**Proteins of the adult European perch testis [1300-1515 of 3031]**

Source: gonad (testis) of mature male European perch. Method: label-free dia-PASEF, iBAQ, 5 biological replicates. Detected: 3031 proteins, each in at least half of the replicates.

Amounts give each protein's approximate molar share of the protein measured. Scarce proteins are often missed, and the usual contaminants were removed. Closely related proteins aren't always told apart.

| rank | gene or accession | protein name | amount (ppm) |
| --- | --- | --- | --- |
| 1300 | EPR50_G00172540 | poly(ADP-ribose) glycohydrolase | 26 |
| 1301 | A0A6A5FNI4 | General transcription and DNA repair factor IIH helicase/translocase subunit XPB | 26 |
| 1302 | A0A6A5EII0 | Small G protein signaling modulator 1-like | 26 |
| 1303 | A0A6A5F8B4 | Peptidase M20 dimerisation domain-containing protein | 26 |
| 1304 | EPR50_G00010470 | N-acetyltransferase domain-containing protein | 25 |
| 1305 | A0A484C2L4 | PH domain-containing protein | 25 |
| 1306 | A0A484CK80 | AXH domain-containing protein | 25 |
| 1307 | A0A6A5E6B6 | Ribose-phosphate pyrophosphokinase 1 | 25 |
| 1308 | A0A484D9F7 | RING-type E3 ubiquitin transferase | 25 |
| 1309 | A0A6A5EWL3 | Plastin-3 | 25 |
| 1310 | A0A6A5F0L2 | PPM-type phosphatase domain-containing protein | 25 |
| 1311 | PFLUV_G00093200 | Diacylglycerol kinase | 25 |
| 1312 | PFLUV_G00248520 | Uncharacterized protein | 25 |
| 1313 | EPR50_G00115950 | Calponin-homology (CH) domain-containing protein | 25 |
| 1314 | PFLUV_G00144800 | D-3-phosphoglycerate dehydrogenase | 25 |
| 1315 | PFLUV_G00234680 | Rho-GAP domain-containing protein | 25 |
| 1316 | A0A484C709 | Serine/threonine-protein kinase PRP4 homolog | 25 |
| 1317 | A0A6A5EIH7 | DUF4200 domain-containing protein | 25 |
| 1318 | A0A6A5FRX5 | SH3 domain-containing protein | 25 |
| 1319 | A0A6A5DPB7 | Procollagen C-endopeptidase enhancer 2b | 25 |
| 1320 | PFLUV_G00206160 | Helicase POLQ-like | 25 |
| 1321 | EPR50_G00114270 | Coiled-coil domain-containing protein 80 | 25 |
| 1322 | A0A484DS40 | OCEL domain-containing protein | 25 |
| 1323 | A0A6A5F974 | Transmembrane protein 43 | 25 |
| 1324 | A0A484CT77 | Actin filament-associated protein 1-like 1 | 25 |
| 1325 | A0A6A5F8Q0 | EF-hand domain-containing protein | 25 |
| 1326 | A0A6A5F2S8 | succinate--CoA ligase (ADP-forming) | 25 |
| 1327 | A0A484D7E2 | SCP domain-containing protein | 25 |
| 1328 | A0A484BY68 | Oxysterol-binding protein | 25 |
| 1329 | EPR50_G00227620 | Ion transport domain-containing protein | 25 |
| 1330 | A0A6A5FPH2 | Telomeric repeat-binding factor 2-interacting protein 1 | 25 |
| 1331 | A0A6A5FRF7 | Platelet-derived growth factor (PDGF) family profile domain-containing protein | 25 |
| 1332 | A0A6A5FG71 | Band 7 domain-containing protein | 25 |
| 1333 | A0A484CWI0 | Calnexin | 25 |
| 1334 | A0A6A5DWR1 | Aconitate hydratase, mitochondrial | 25 |
| 1335 | EPR50_G00068360 | Microtubule actin crosslinking factor 1 | 25 |
| 1336 | A0A484CPL7 | Mitochondrial coenzyme A transporter SLC25A42 | 25 |
| 1337 | A0A6A5DV33 | C2H2-type domain-containing protein | 25 |
| 1338 | A0A6A5EBS0 | peptidylprolyl isomerase | 25 |
| 1339 | EPR50_G00158960 | Myosin tail domain-containing protein | 25 |
| 1340 | A0A6A5DN20 | Carbohydrate sulfotransferase | 24 |
| 1341 | A0A6A5E4X0 | Phospholipid/glycerol acyltransferase domain-containing protein | 24 |
| 1342 | EPR50_G00128410 | Coiled-coil domain-containing protein 39 | 24 |
| 1343 | PFLUV_G00138940 | F-box domain-containing protein | 24 |
| 1344 | A0A484CII4 | Microtubule-associated protein | 24 |
| 1345 | A0A484C106 | EF-hand domain-containing protein | 24 |
| 1346 | A0A6A5FSC5 | Coiled-coil domain-containing protein 40 | 24 |
| 1347 | A0A6A5EJB7 | AAA+ ATPase domain-containing protein | 24 |
| 1348 | A0A6A5E476 | HTH La-type RNA-binding domain-containing protein | 24 |
| 1349 | A0A6A5EQD0 | Rho guanine nucleotide exchange factor 2 | 24 |
| 1350 | EPR50_G00092970 | DAGKc domain-containing protein | 24 |
| 1351 | A0A6A5EGJ0 | RING-type domain-containing protein | 24 |
| 1352 | PFLUV_G00053290 | Tubulin alpha chain | 24 |
| 1353 | A0A6A5FJT9 | BCAS3 microtubule associated cell migration factor | 24 |
| 1354 | A0A484C3B7 | Lethal giant larvae homologue 2 domain-containing protein | 24 |
| 1355 | A0A484DNV5 | Centlein | 24 |
| 1356 | A0A6A5FSG2 | Synaptonemal complex central element protein 2 | 24 |
| 1357 | EPR50_G00072720 | Tubulin alpha chain | 24 |
| 1358 | PFLUV_G00034390 | Tropomyosin alpha-1 chain | 24 |
| 1359 | A0A6A5E1W0 | Transmembrane and coiled-coil domain family 3 | 24 |
| 1360 | A0A484C4Y1 | VWFA domain-containing protein | 24 |
| 1361 | EPR50_G00085780 | PHD and RING finger domain-containing protein 1 | 24 |
| 1362 | PFLUV_G00115430 | RalBP1-associated Eps domain-containing protein 2 | 24 |
| 1363 | A0A6A5E4U4 | Cilia- and flagella-associated protein 43 | 24 |
| 1364 | A0A484CV83 | Cadherin domain-containing protein | 24 |
| 1365 | A0A6A5DRY2 | Aspartate aminotransferase | 24 |
| 1366 | A0A6A5EP93 | Uncharacterized protein | 24 |
| 1367 | EPR50_G00162960 | PB1 domain-containing protein | 24 |
| 1368 | A0A6A5EM72 | Phosphoribosyl pyrophosphate synthase-associated protein 2 | 24 |
| 1369 | A0A484CCD8 | DNA mismatch repair protein | 24 |
| 1370 | EPR50_G00070620 | KIND domain-containing protein | 24 |
| 1371 | A0A484CVU7 | BRCT domain-containing protein | 24 |
| 1372 | A0A6A5ET38 | Cyclin-dependent kinase 5 activator | 24 |
| 1373 | A0A484CM73 | RuvB-like helicase | 24 |
| 1374 | PFLUV_G00167180 | protein kinase C | 24 |
| 1375 | EPR50_G00045740 | AT-rich interactive domain-containing protein 3 | 24 |
| 1376 | EPR50_G00132240 | RING-CH-type domain-containing protein | 24 |
| 1377 | A0A6A5FP00 | Neuronal tyrosine-phosphorylated phosphoinositide-3-kinase adapter N-terminal domain-containing protein | 23 |
| 1378 | PFLUV_G00138900 | RRM domain-containing protein | 23 |
| 1379 | A0A6A5E1C7 | XK-related protein | 23 |
| 1380 | A0A6A5EGY8 | Solute carrier family 45 member 4 | 23 |
| 1381 | EPR50_G00154050 | RNA helicase | 23 |
| 1382 | A0A484DLL4 | PH domain-containing protein | 23 |
| 1383 | A0A484D777 | Voltage-gated calcium channel subunit alpha C-terminal domain-containing protein | 23 |
| 1384 | A0A484DJZ7 | Wiskott-Aldrich syndrome protein family member | 23 |
| 1385 | A0A6A5DX35 | Cyclin-dependent kinase 5 activator | 23 |
| 1386 | A0A484DEN7 | Tubulin beta chain | 23 |
| 1387 | EPR50_G00029420 | GHMP kinase N-terminal domain-containing protein | 23 |
| 1388 | EPR50_G00115000 | Rho-GAP domain-containing protein | 23 |
| 1389 | A0A484C0B8 | Uncharacterized protein | 23 |
| 1390 | A0A484C7D2 | DH domain-containing protein | 23 |
| 1391 | EPR50_G00053410 | C2H2-type domain-containing protein | 23 |
| 1392 | A0A6A5EHP6 | Acyl-coenzyme A oxidase | 23 |
| 1393 | A0A6A5DNG8 | PH domain-containing protein | 23 |
| 1394 | A0A6A5ETL6 | Endoplasmic reticulum junction formation protein lunapark | 23 |
| 1395 | PFLUV_G00052310 | Retrotransposon gag domain-containing protein | 23 |
| 1396 | A0A6A5EDG6 | Nuclear pore complex protein Nup93 | 23 |
| 1397 | PFLUV_G00051640 | Endonuclease/exonuclease/phosphatase domain-containing protein | 23 |
| 1398 | A0A6A5EF92 | Uncharacterized protein | 23 |
| 1399 | A0A6A5F142 | Ig-like domain-containing protein | 23 |
| 1400 | A0A484C3E5 | Xylose isomerase-like TIM barrel domain-containing protein | 23 |
| 1401 | A0A484D7Z7 | AH domain-containing protein | 23 |
| 1402 | A0A6A5E5N2 | Exocyst complex component 7 | 23 |
| 1403 | EPR50_G00133150 | non-specific serine/threonine protein kinase | 23 |
| 1404 | A0A6A5FM10 | E3 ubiquitin-protein ligase | 23 |
| 1405 | A0A6A5F5Y9 | RING-type E3 ubiquitin transferase | 23 |
| 1406 | A0A484CTM2 | Tr-type G domain-containing protein | 23 |
| 1407 | EPR50_G00243810 | Uncharacterized protein | 23 |
| 1408 | A0A6A5EHP9 | Small ribosomal subunit protein uS5m | 23 |
| 1409 | A0A484DC33 | Serine/arginine repetitive matrix protein C-terminal domain-containing protein | 23 |
| 1410 | PFLUV_G00201640 | Sushi domain-containing protein | 23 |
| 1411 | PFLUV_G00161640 | HAT C-terminal dimerisation domain-containing protein | 23 |
| 1412 | EPR50_G00095920 | MCF.2 cell line derived transforming sequence-like 2 | 23 |
| 1413 | A0A6A5EIZ6 | Integrator complex subunit 2 | 22 |
| 1414 | A0A6A5EQF6 | Integrase catalytic domain-containing protein | 22 |
| 1415 | A0A484CJZ4 | Leucine-rich repeat-containing protein 14 | 22 |
| 1416 | A0A6A5F594 | RING-type E3 ubiquitin transferase | 22 |
| 1417 | PFLUV_G00199100 | AKNA domain-containing protein | 22 |
| 1418 | A0A6A5ES11 | PPM-type phosphatase domain-containing protein | 22 |
| 1419 | A0A6A5EPQ2 | Transcriptional adapter 3 | 22 |
| 1420 | A0A6A5DSI2 | ENTH domain-containing protein | 22 |
| 1421 | PFLUV_G00183800 | NACHT-associated domain-containing protein | 22 |
| 1422 | A0A6A5F9R0 | Aurora kinase | 22 |
| 1423 | PFLUV_G00083640 | NTR domain-containing protein | 22 |
| 1424 | EPR50_G00019570 | IRS-type PTB domain-containing protein | 22 |
| 1425 | A0A484CR83 | Phosphodiesterase | 22 |
| 1426 | PFLUV_G00160700 | ATPase AAA-type core domain-containing protein | 22 |
| 1427 | PFLUV_G00199820 | Uncharacterized protein | 22 |
| 1428 | EPR50_G00027890 | Guanylate cyclase | 22 |
| 1429 | PFLUV_G00213510 | Bucky ball | 22 |
| 1430 | PFLUV_G00102450 | Integrase catalytic domain-containing protein | 22 |
| 1431 | PFLUV_G00001260 | Dynein regulatory complex subunit 4 | 22 |
| 1432 | A0A6A5E2S4 | Inosine-5'-monophosphate dehydrogenase | 22 |
| 1433 | EPR50_G00164650 | IF rod domain-containing protein | 22 |
| 1434 | A0A484DLZ5 | Succinate--CoA ligase | 22 |
| 1435 | A0A6A5FFB6 | CHCH domain-containing protein | 22 |
| 1436 | A0A484CDP5 | Nudix hydrolase domain-containing protein | 22 |
| 1437 | A0A484DBX7 | SOGA 1/2-like coiled-coil domain-containing protein | 22 |
| 1438 | A0A6A5EQM0 | Tubulin monoglycylase TTLL3-like | 22 |
| 1439 | PFLUV_G00141490 | Pyrroline-5-carboxylate reductase catalytic N-terminal domain-containing protein | 22 |
| 1440 | A0A6A5F4C9 | C2H2-type domain-containing protein | 22 |
| 1441 | A0A484DMU7 | FIP-RBD domain-containing protein | 22 |
| 1442 | EPR50_G00009940 | Core shell protein Gag P30 domain-containing protein | 22 |
| 1443 | A0A6A5EU30 | Nucleoporin Nup54 alpha-helical domain-containing protein | 22 |
| 1444 | A0A484D755 | Acylamino-acid-releasing enzyme | 22 |
| 1445 | EPR50_G00156910 | Dynein regulatory complex subunit 3 | 22 |
| 1446 | A0A6A5EPD1 | Ribosome receptor lysine/proline rich domain-containing protein | 22 |
| 1447 | A0A6A5EFY9 | [tau protein] kinase | 22 |
| 1448 | A0A6A5EN22 | Inosine-5'-monophosphate dehydrogenase | 22 |
| 1449 | PFLUV_G00145950 | Acid phosphatase | 22 |
| 1450 | A0A6A5ETL4 | RING-type E3 ubiquitin transferase | 22 |
| 1451 | EPR50_G00200860 | Uncharacterized protein | 22 |
| 1452 | PFLUV_G00001350 | ETAA1 activator of ATR kinase | 22 |
| 1453 | PFLUV_G00029310 | DNA damage-binding protein 1 | 22 |
| 1454 | A0A484CFE5 | SUEL-type lectin domain-containing protein | 22 |
| 1455 | PFLUV_G00117700 | Lactosylceramide alpha-2,3-sialyltransferase | 22 |
| 1456 | A0A6A5DPG3 | Ig-like domain-containing protein | 22 |
| 1457 | A0A6A5EJX7 | RING-type domain-containing protein | 22 |
| 1458 | A0A484DER8 | Apoptosis facilitator Bcl-2-like protein 14 | 22 |
| 1459 | A0A484DCA7 | Kinesin-like protein | 22 |
| 1460 | A0A6A5FF34 | Neuronal cell adhesion molecule | 22 |
| 1461 | A0A6A5DVQ9 | Transferrin receptor protein 1 | 22 |
| 1462 | PFLUV_G00146500 | Ig-like domain-containing protein | 21 |
| 1463 | A0A6A5EGQ4 | carnitine O-palmitoyltransferase | 21 |
| 1464 | A0A6A5E9J9 | Mitogen-activated protein kinase kinase kinase kinase | 21 |
| 1465 | A0A6A5EAP8 | Centrosomal protein Cep63/Deup1 N-terminal domain-containing protein | 21 |
| 1466 | A0A6A5FDA8 | Extended synaptotagmin-like protein 1a | 21 |
| 1467 | A0A484DL57 | Glyoxylate reductase/hydroxypyruvate reductase b | 21 |
| 1468 | A0A6A5FGB6 | BTB domain-containing protein | 21 |
| 1469 | A0A6A5F307 | E3 ubiquitin-protein ligase Midline-1 | 21 |
| 1470 | A0A484D8V8 | BZIP domain-containing protein | 21 |
| 1471 | PFLUV_G00109050 | Protein kinase domain-containing protein | 21 |
| 1472 | PFLUV_G00049910 | SH3 domain-containing protein | 21 |
| 1473 | A0A484DM64 | Dynamin-binding protein | 21 |
| 1474 | EPR50_G00052810 | Activating signal cointegrator 1 complex subunit 3 | 21 |
| 1475 | A0A6A5F144 | LIM zinc-binding domain-containing protein | 21 |
| 1476 | A0A6A5ESP5 | T-box domain-containing protein | 21 |
| 1477 | PFLUV_G00242080 | 4-hydroxyphenylpyruvate dioxygenase | 21 |
| 1478 | A0A484D6P8 | BHLH domain-containing protein | 21 |
| 1479 | A0A484C6P2 | PH domain-containing protein | 21 |
| 1480 | PFLUV_G00006880 | VWFA domain-containing protein | 21 |
| 1481 | PFLUV_G00180360 | Rab-GAP TBC domain-containing protein | 21 |
| 1482 | A0A484D299 | Dynamin-1-like protein | 21 |
| 1483 | A0A484BZY9 | IKBKB interacting protein | 21 |
| 1484 | PFLUV_G00164920 | La-related protein 7 | 21 |
| 1485 | EPR50_G00166420 | Asparagine--tRNA ligase, cytoplasmic | 21 |
| 1486 | PFLUV_G00168710 | Collagen IV NC1 domain-containing protein | 21 |
| 1487 | A0A6A5F8S8 | HMG box-containing protein 1 | 21 |
| 1488 | EPR50_G00230220 | EF-hand domain-containing protein | 21 |
| 1489 | PFLUV_G00064600 | PDZ domain-containing protein | 21 |
| 1490 | PFLUV_G00074620 | Uncharacterized protein | 21 |
| 1491 | A0A6A5DUD6 | Rap-GAP domain-containing protein | 21 |
| 1492 | EPR50_G00104650 | Cadherin domain-containing protein | 21 |
| 1493 | PFLUV_G00150240 | Ig-like domain-containing protein | 21 |
| 1494 | A0A6A5FC37 | Dynamin-type G domain-containing protein | 21 |
| 1495 | A0A6A5EIB1 | Ceramide transfer protein | 21 |
| 1496 | A0A484C940 | Striatin N-terminal domain-containing protein | 21 |
| 1497 | A0A6A5F066 | Uncharacterized protein | 21 |
| 1498 | A0A6A5EXP6 | TNFR-Cys domain-containing protein | 21 |
| 1499 | A0A6A5EI06 | SKICH domain-containing protein | 21 |
| 1500 | PFLUV_G00136310 | Uncharacterized protein | 21 |
| 1501 | EPR50_G00033920 | Zinc finger and BTB domain containing 40 | 21 |
| 1502 | PFLUV_G00105680 | Peptidase M3A/M3B catalytic domain-containing protein | 21 |
| 1503 | PFLUV_G00154560 | Fibrillar collagen NC1 domain-containing protein | 21 |
| 1504 | PFLUV_G00139320 | ST3 beta-galactoside alpha-2,3-sialyltransferase 3b | 21 |
| 1505 | A0A6A5FIH1 | UDENN domain-containing protein | 21 |
| 1506 | EPR50_G00057020 | CXXC-type domain-containing protein | 20 |
| 1507 | PFLUV_G00181450 | Tetratricopeptide repeat protein 30 | 20 |
| 1508 | A0A484CS26 | G-protein coupled receptors family 1 profile domain-containing protein | 20 |
| 1509 | PFLUV_G00098110 | Receptor for retinol uptake STRA6 | 20 |
| 1510 | A0A6A5EVU3 | X-ray repair cross-complementing protein 5 | 20 |
| 1511 | EPR50_G00176560 | Vitrin | 20 |
| 1512 | A0A6A5FSP9 | Sodium/calcium exchanger membrane region domain-containing protein | 20 |
| 1513 | PFLUV_G00017430 | PDZ domain-containing protein | 20 |
| 1514 | A0A484CC77 | Interferon regulatory factor 2-binding protein 1 & 2 zinc finger domain-containing protein | 20 |
| 1515 | A0A6A5FEG6 | IF rod domain-containing protein | 20 |